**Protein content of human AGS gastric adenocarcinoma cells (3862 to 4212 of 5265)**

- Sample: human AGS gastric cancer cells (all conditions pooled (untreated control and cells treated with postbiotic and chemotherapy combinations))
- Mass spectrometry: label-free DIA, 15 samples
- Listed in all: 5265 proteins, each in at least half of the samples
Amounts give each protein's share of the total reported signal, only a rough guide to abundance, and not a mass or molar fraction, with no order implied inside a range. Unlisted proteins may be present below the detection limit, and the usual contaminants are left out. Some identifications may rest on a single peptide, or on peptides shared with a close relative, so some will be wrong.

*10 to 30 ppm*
- AAGAB, Alpha- and gamma-adaptin-binding protein p34
- AAK1, AP2-associated protein kinase 1
- ABCB7, Iron-sulfur clusters transporter ABCB7, mitochondrial
- ABHD13, Protein ABHD13
- ACSF3, Malonate--CoA ligase ACSF3, mitochondrial
- ACTR10, Actin-related protein 10
- ACYP1, Acylphosphatase-1
- AHCTF1, Protein ELYS
- AIG1, Androgen-induced gene 1 protein
- AKAP1, A-kinase anchor protein 1, mitochondrial
- AKAP13, A-kinase anchor protein 13
- AKAP8, A-kinase anchor protein 8
- ANAPC1, Anaphase-promoting complex subunit 1
- ANAPC2, Anaphase-promoting complex subunit 2
- ANKLE2, Ankyrin repeat and LEM domain-containing protein 2
- APIP, Methylthioribulose-1-phosphate dehydratase
- ARAF, Serine/threonine-protein kinase A-Raf
- ARL6IP6, ADP-ribosylation factor-like protein 6-interacting protein 6
- ARMC8, Armadillo repeat-containing protein 8
- ARMCX3, Armadillo repeat-containing X-linked protein 3
- ARPP19, cAMP-regulated phosphoprotein 19
- ARRDC1, Arrestin domain-containing protein 1
- ASF1A, Histone chaperone ASF1A
- ASPSCR1, Tether containing UBX domain for GLUT4
- ATP2B3, Plasma membrane calcium-transporting ATPase 3
- ATP5MC1/ATP5MC3/ATP5MC2, ATP synthase F(0) complex subunit C1, mitochondrial
- AUH, Methylglutaconyl-CoA hydratase, mitochondrial
- AURKA, Aurora kinase A
- BACC1, BPTF-associated chromatin complex component 1
- BBC3, Bcl-2-binding component 3, isoforms 1/2
- BCAP29, B-cell receptor-associated protein 29
- BCL2L13, Bcl-2-like protein 13
- BET1L, BET1-like protein
- BLOC1S4, Biogenesis of lysosome-related organelles complex 1 subunit 4
- BPHL, Serine hydrolase BPHL
- BRAT1, Integrator complex assembly factor BRAT1
- C1GALT1C1, C1GALT1-specific chaperone 1
- C4BPA, C4b-binding protein alpha chain
- CAMK2G, Calcium/calmodulin-dependent protein kinase type II subunit gamma
- CASZ1, Zinc finger protein castor homolog 1
- CAVIN1, Caveolae-associated protein 1
- CCDC137, Coiled-coil domain-containing protein 137
- CCDC25, Coiled-coil domain-containing protein 25
- CCND3, G1/S-specific cyclin-D3
- CCNDBP1, Cyclin-D1-binding protein 1
- CD320, CD320 antigen
- CDC20, Cell division cycle protein 20 homolog
- CDC27, Cell division cycle protein 27 homolog
- CDC42BPA, Serine/threonine-protein kinase MRCK alpha
- CDK12, Cyclin-dependent kinase 12
- CDK4, Cyclin-dependent kinase 4
- CDKN2B, Cyclin-dependent kinase 4 inhibitor B
- CHCHD2, Coiled-coil-helix-coiled-coil-helix domain-containing protein 2
- CHD1L, Chromodomain-helicase-DNA-binding protein 1-like
- CHD2, Chromodomain-helicase-DNA-binding protein 2
- CIP2A, Protein CIP2A
- CKS2, Cyclin-dependent kinases regulatory subunit 2
- CLCN7, H(+)/Cl(-) exchange transporter 7
- CNOT3, CCR4-NOT transcription complex subunit 3
- COG1, Conserved oligomeric Golgi complex subunit 1
- COMMD1, COMM domain-containing protein 1
- CORO2A, Coronin-2A
- CORO7, Coronin-7
- COX15, Heme A synthase COX15
- COX6A1, Cytochrome c oxidase subunit 6A1, mitochondrial
- CPSF4, Cleavage and polyadenylation specificity factor subunit 4
- CRB3, Protein crumbs homolog 3
- CREB1, Cyclic AMP-responsive element-binding protein 1
- CTDNEP1, CTD nuclear envelope phosphatase 1
- CWF19L1, CWF19-like protein 1
- CXADR, Coxsackievirus and adenovirus receptor
- CYP3A5, Cytochrome P450 3A5
- DAPK3, Death-associated protein kinase 3
- DCAF8, DDB1- and CUL4-associated factor 8
- DCP1A, mRNA-decapping enzyme 1A
- DERPC, Decreased expression in renal and prostate cancer protein
- DHODH, Dihydroorotate dehydrogenase (quinone), mitochondrial
- DHX38, Pre-mRNA-splicing factor ATP-dependent RNA helicase PRP16
- DIAPH2, Protein diaphanous homolog 2
- DIS3L2, DIS3-like exonuclease 2
- DNAJB12, DnaJ homolog subfamily B member 12
- DNAJB4, DnaJ homolog subfamily B member 4
- DNPH1, 5-hydroxymethyl-dUMP N-hydrolase
- DOCK6, Dedicator of cytokinesis protein 6
- DPAGT1, UDP-N-acetylglucosamine--dolichyl-phosphate N-acetylglucosaminephosphotransferase
- DST, Dystonin
- DVL2, Segment polarity protein dishevelled homolog DVL-2
- EARS2, Nondiscriminating glutamyl-tRNA synthetase EARS2, mitochondrial
- EFL1, Elongation factor-like GTPase 1
- EGFR, Epidermal growth factor receptor
- EHMT2, Histone-lysine N-methyltransferase EHMT2
- EIF2B5, Translation initiation factor eIF2B subunit epsilon
- EIPR1, EARP and GARP complex-interacting protein 1
- ELOA, Elongin-A
- ELOF1, Transcription elongation factor 1 homolog
- EMC10, ER membrane protein complex subunit 10
- EMC9, ER membrane protein complex subunit 9
- ENPP4, Bis(5'-adenosyl)-triphosphatase ENPP4
- EPB41L5, Band 4.1-like protein 5
- EPS8, Epidermal growth factor receptor kinase substrate 8
- ERCC3, General transcription and DNA repair factor IIH helicase/translocase subunit XPB
- ESRP2, Epithelial splicing regulatory protein 2
- ESS2, Splicing factor ESS-2 homolog
- ETFDH, Electron transfer flavoprotein-ubiquinone oxidoreductase, mitochondrial
- EXOSC1, Exosome complex component CSL4
- EXOSC3, Exosome complex component RRP40
- FAF1, FAS-associated factor 1
- FAM111B, Serine protease FAM111B
- FAM120AOS, Uncharacterized protein FAM120AOS
- FAM83G, Protein FAM83G
- FAM83H, Protein FAM83H
- FAM8A1, Protein FAM8A1
- FAS, Tumor necrosis factor receptor superfamily member 6
- FBN1, Fibrillin-1
- FBXO33, F-box only protein 33
- FHIP1B, FHF complex subunit HOOK-interacting protein 1B
- FITM2, Acyl-coenzyme A diphosphatase FITM2
- FNTB, Protein farnesyltransferase subunit beta
- FTSJ1, tRNA (cytidine(32)/guanosine(34)-2'-O)-methyltransferase
- FUT4, Alpha-(1,3)-fucosyltransferase 4
- GALT, Galactose-1-phosphate uridylyltransferase
- GCC1, GRIP and coiled-coil domain-containing protein 1
- GCHFR, GTP cyclohydrolase 1 feedback regulatory protein
- GDAP1, Ganglioside-induced differentiation-associated protein 1
- GDAP2, Ganglioside-induced differentiation-associated protein 2
- GET1, Guided entry of tail-anchored proteins factor 1
- GIT2, ARF GTPase-activating protein GIT2
- GLMP, Glycosylated lysosomal membrane protein
- GLTP, Glycolipid transfer protein
- GNAQ, Guanine nucleotide-binding protein G(q) subunit alpha
- GNB1L, Guanine nucleotide-binding protein subunit beta-like protein 1
- GNL1, Guanine nucleotide-binding protein-like 1
- GOLGA3, Golgin subfamily A member 3
- GOLGA7, Golgin subfamily A member 7
- GOLM1, Golgi membrane protein 1
- GPATCH8, G patch domain-containing protein 8
- GPKOW, G-patch domain and KOW motifs-containing protein
- GPR107, Protein GPR107
- GPRC5C, G-protein coupled receptor family C group 5 member C
- GTF3C2, General transcription factor 3C polypeptide 2
- GTF3C5, General transcription factor 3C polypeptide 5
- H6PD, GDH/6PGL endoplasmic bifunctional protein
- HDAC3, Histone deacetylase 3
- HDDC2, 5'-deoxynucleotidase HDDC2
- HDHD2, Haloacid dehalogenase-like hydrolase domain-containing protein 2
- HEATR3, HEAT repeat-containing protein 3
- HSF1, Heat shock factor protein 1
- HSP90AA4P, Putative heat shock protein HSP 90-alpha A4
- IFIT5, Interferon-induced protein with tetratricopeptide repeats 5
- IKBIP, Inhibitor of nuclear factor kappa-B kinase-interacting protein
- INIP, SOSS complex subunit C
- INTS1, Integrator complex subunit 1
- INTS10, Integrator complex subunit 10
- ISY1, Pre-mRNA-splicing factor ISY1 homolog
- ITGAV, Integrin alpha-V
- ITSN2, Intersectin-2
- KIF1C, Kinesin-like protein KIF1C
- KIF2C, Kinesin-like protein KIF2C
- KRTCAP2, Dolichyl-diphosphooligosaccharide--protein glycosyltransferase subunit KCP2
- L1CAM, Neural cell adhesion molecule L1
- LIG4, DNA ligase 4
- LRRC8A, Volume-regulated anion channel subunit LRRC8A
- MAD1L1, Mitotic spindle assembly checkpoint protein MAD1
- MARS2, Methionine--tRNA ligase, mitochondrial
- MBD2, Methyl-CpG-binding domain protein 2
- MFN1, Mitofusin-1
- MICU1, Calcium uptake protein 1, mitochondrial
- MITD1, MIT domain-containing protein 1
- MKRN2, E3 ubiquitin-protein ligase makorin-2
- MMP24OS, Protein MMP24OS
- MMS19, MMS19 nucleotide excision repair protein homolog
- MOB3A, MOB kinase activator 3A
- MPZL1, Myelin protein zero-like protein 1
- MRFAP1, MORF4 family-associated protein 1
- MRI1, Methylthioribose-1-phosphate isomerase
- MRPS14, Small ribosomal subunit protein uS14m
- MRTFA, Myocardin-related transcription factor A
- MT2A/MT1G/MT1X, Metallothionein-2
- MTMR9, Myotubularin-related protein 9
- MTPAP, Poly(A) RNA polymerase, mitochondrial
- MUC13, Mucin-13
- MYO15B, Unconventional myosin-XVB
- MYO5B, Unconventional myosin-Vb
- NAP1L5, Nucleosome assembly protein 1-like 5
- NARS2, Asparaginyl-tRNA synthetase
- NAXD, ATP-dependent (S)-NAD(P)H-hydrate dehydratase
- NBAS, NBAS subunit of NRZ tethering complex
- NCDN, Neurochondrin
- NDUFAF1, Complex I intermediate-associated protein 30, mitochondrial
- NDUFAF7, Protein arginine methyltransferase NDUFAF7, mitochondrial
- NEPRO, Nucleolus and neural progenitor protein
- NIF3L1, NIF3-like protein 1
- NISCH, Nischarin
- NKIRAS2, NF-kappa-B inhibitor-interacting Ras-like protein 2
- NMI, N-myc-interactor
- NR2C2AP, Nuclear receptor 2C2-associated protein
- NT5C, 5'(3')-deoxyribonucleotidase, cytosolic type
- NUBPL, Iron-sulfur cluster transfer protein NUBPL
- NUDCD3, NudC domain-containing protein 3
- NUDT3, Diphosphoinositol polyphosphate phosphohydrolase 1
- ORC3, Origin recognition complex subunit 3
- OSBPL11, Oxysterol-binding protein-related protein 11
- OTUD7B, OTU domain-containing protein 7B
- PAAF1, Proteasomal ATPase-associated factor 1
- PARP14, Protein mono-ADP-ribosyltransferase PARP14
- PARP9, Protein mono-ADP-ribosyltransferase PARP9
- PARS2, Probable proline--tRNA ligase, mitochondrial
- PAXBP1, PAX3- and PAX7-binding protein 1
- PAXX, Protein PAXX
- PBRM1, Protein polybromo-1
- PC, Pyruvate carboxylase, mitochondrial
- PDZD11, PDZ domain-containing protein 11
- PEX16, Peroxisomal membrane protein PEX16
- PEX19, Peroxisomal biogenesis factor 19
- PEX3, Peroxisomal biogenesis factor 3
- PFAS, Phosphoribosylformylglycinamidine synthase
- PHF6, PHD finger protein 6
- PHLDA2, Pleckstrin homology-like domain family A member 2
- PIGG, GPI ethanolamine phosphate transferase 2, catalytic subunit
- PIGU, GPI-anchor transamidase component PIGU
- PISD, Phosphatidylserine decarboxylase proenzyme, mitochondrial
- PLAUR, Urokinase plasminogen activator surface receptor
- PLCG1, 1-phosphatidylinositol 4,5-bisphosphate phosphodiesterase gamma-1
- PLEKHA5, Pleckstrin homology domain-containing family A member 5
- PLSCR3, Phospholipid scramblase 3
- POGLUT3, Protein O-glucosyltransferase 3
- POLR2C, DNA-directed RNA polymerase II subunit RPB3
- POLR3F, DNA-directed RNA polymerase III subunit RPC6
- POLR3H, DNA-directed RNA polymerase III subunit RPC8
- PPP4R1, Serine/threonine-protein phosphatase 4 regulatory subunit 1
- PRAG1, Inactive tyrosine-protein kinase PRAG1
- PRIM1, DNA primase small subunit
- PRKCA, Protein kinase C alpha type
- PRPF39, Pre-mRNA-processing factor 39
- PRSS8, Prostasin
- PSME3IP1, PSME3-interacting protein
- PSME4, Proteasome activator complex subunit 4
- PTDSS2, Phosphatidylserine synthase 2
- PYCR3, Pyrroline-5-carboxylate reductase 3
- Q6ZSR9, Uncharacterized protein FLJ45252
- QRICH1, Transcriptional regulator QRICH1
- QSOX1, Sulfhydryl oxidase 1
- RAB33B, Ras-related protein Rab-33B
- RALBP1, RalA-binding protein 1
- RANBP9, Ran-binding protein 9
- RBFOX2, RNA binding protein fox-1 homolog 2
- RBM45, RNA-binding protein 45
- RBM5, RNA-binding protein 5
- RBM7, RNA-binding protein 7
- REPS1, RalBP1-associated Eps domain-containing protein 1
- RHOF, Rho-related GTP-binding protein RhoF
- RIPOR1, Rho family-interacting cell polarization regulator 1
- RNASEL, 2-5A-dependent ribonuclease
- RNF126, E3 ubiquitin-protein ligase RNF126
- RNF31, E3 ubiquitin-protein ligase RNF31
- RNGTT, mRNA-capping enzyme
- RPP25, Ribonuclease P protein subunit p25
- RPRD1A, Regulation of nuclear pre-mRNA domain-containing protein 1A
- RSRC2, Arginine/serine-rich coiled-coil protein 2
- SCAMP1, Secretory carrier-associated membrane protein 1
- SCAMP4, Secretory carrier-associated membrane protein 4
- SDSL, Serine dehydratase-like
- SELENOH, Selenoprotein H
- SETDB1, Histone-lysine N-methyltransferase SETDB1
- SGPP1, Sphingosine-1-phosphate phosphatase 1
- SIAE, Sialate O-acetylesterase
- SIL1, Nucleotide exchange factor SIL1
- SIPA1L3, Signal-induced proliferation-associated 1-like protein 3
- SIRT2, NAD-dependent protein deacetylase sirtuin-2
- SLC30A9, Proton-coupled zinc antiporter SLC30A9, mitochondrial
- SLC35A4, SLC35A4 upstream open reading frame protein
- SLC35C1, GDP-fucose transporter 1
- SLC7A1, High affinity cationic amino acid transporter 1
- SLMAP, Sarcolemmal membrane-associated protein
- SMAD9/SMAD3/SMAD2, Mothers against decapentaplegic homolog 9
- SMAP, Small acidic protein
- SMARCC2, SWI/SNF complex subunit SMARCC2
- SMPD1, Sphingomyelin phosphodiesterase
- SOAT1, Sterol O-acyltransferase 1
- SPC24, Kinetochore protein Spc24
- SPECC1L, Cytospin-A
- SPIN1, Spindlin-1
- SPTBN2, Spectrin beta chain, non-erythrocytic 2
- SS18, Protein SSXT
- SSH3, Protein phosphatase Slingshot homolog 3
- STAG2, Cohesin subunit SA-2
- STARD7, StAR-related lipid transfer protein 7, mitochondrial
- STIM2, Stromal interaction molecule 2
- STK17A, Serine/threonine-protein kinase 17A
- STK39, STE20/SPS1-related proline-alanine-rich protein kinase
- SUZ12, Polycomb protein SUZ12
- SVIL, Supervillin
- SVIP, Small VCP/p97-interacting protein
- SWAP70, Switch-associated protein 70
- SYNPR, Synaptoporin
- TACC3, Transforming acidic coiled-coil-containing protein 3
- TAOK1, Serine/threonine-protein kinase TAO1
- TBC1D10B, TBC1 domain family member 10B
- TBC1D17, TBC1 domain family member 17
- TBC1D2, TBC1 domain family member 2A
- TBC1D24, TBC1 domain family member 24
- TBC1D5, TBC1 domain family member 5
- TBP, TATA-box-binding protein
- TBPL1, TATA box-binding protein-like 1
- TGOLN2, Trans-Golgi network integral membrane protein 2
- TIMM8B, Mitochondrial import inner membrane translocase subunit Tim8 B
- TLE1/TLE4, Transducin-like enhancer protein 1
- TMBIM1, Protein lifeguard 3
- TMEM147, BOS complex subunit TMEM147
- TMEM14C, Transmembrane protein 14C
- TMEM181, Transmembrane protein 181
- TMEM184C, Transmembrane protein 184C
- TNS3, Tensin-3
- TOR2A, Torsin-2A
- TOR4A, Torsin-4A
- TPRKB, EKC/KEOPS complex subunit TPRKB
- TRABD, TraB domain-containing protein
- TRAF2, TNF receptor-associated factor 2
- TRAFD1, TRAF-type zinc finger domain-containing protein 1
- TRAPPC10, Trafficking protein particle complex subunit 10
- TRIM26, Tripartite motif-containing protein 26
- TRMT2A, tRNA (uracil-5-)-methyltransferase homolog A
- TTI1, TELO2-interacting protein 1 homolog
- TUBGCP3, Gamma-tubulin complex component 3
- TUBGCP4, Gamma-tubulin complex component 4
- UBR2, E3 ubiquitin-protein ligase UBR2
- UBR7, Putative E3 ubiquitin-protein ligase UBR7
- USP12/USP46, Ubiquitin carboxyl-terminal hydrolase 12
- UTP20, Small subunit processome component 20 homolog
- UXS1, UDP-glucuronic acid decarboxylase 1
- VIPAS39, Spermatogenesis-defective protein 39 homolog
- VPS26B, Vacuolar protein sorting-associated protein 26B
- VPS26C, Vacuolar protein sorting-associated protein 26C
- VPS41, Vacuolar protein sorting-associated protein 41 homolog
- VRK2, Serine/threonine-protein kinase VRK2
- WASH3P/WASH2P, Putative WAS protein family homolog 3
- WASHC2A/WASHC2C, WASH complex subunit 2A
- WDR45B, WD repeat domain phosphoinositide-interacting protein 3
- WDR74, WD repeat-containing protein 74
- XRCC4, DNA repair protein XRCC4
- YIF1A, Protein YIF1A
- YIPF5, Protein YIPF5
- YTHDF2, YTH domain-containing family protein 2
- ZC3H18, Zinc finger CCCH domain-containing protein 18
- ZDHHC3, Palmitoyltransferase ZDHHC3
- ZFYVE1, Zinc finger FYVE domain-containing protein 1
- ZFYVE21, Zinc finger FYVE domain-containing protein 21
- ZNF595, Zinc finger protein 595
- ZNF638, Zinc finger protein 638
- ZNF687, Zinc finger protein 687
- ZNF808, Zinc finger protein 808